cutc, Copper homeostasis protein cutC homolog in Danio rerio

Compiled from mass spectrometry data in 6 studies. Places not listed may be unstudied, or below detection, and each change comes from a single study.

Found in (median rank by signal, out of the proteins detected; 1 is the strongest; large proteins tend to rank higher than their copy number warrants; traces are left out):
* PAC2 cells; rank 1300 of 6400 (1 study)
* liver; rank 1700 of 5200 (1 study)
* sperm; rank 2100 of 4700 (1 study)
* larval trunk; rank 2700 of 6800 (1 study)
* ventricle; rank 2600 of 5000 (1 study)
* atrium; rank 3200 of 5300 (1 study)
* larva; rank 4200 of 6000 (1 study)

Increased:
* zebrafish PAC2 embryonic cell line cultured cells; day 14 (stationary phase) vs day 8 (exponential phase): 1.8× (n=4)
* zebrafish PAC2 embryonic cell line cultured cells; day 28 (late stationary phase) vs day 4 (early exponential phase): 1.5× (n=3)
* zebrafish PAC2 embryonic cell line cultured cells; day 18 (early stationary phase) vs day 7 (mid-exponential phase): 1.6× (n=3)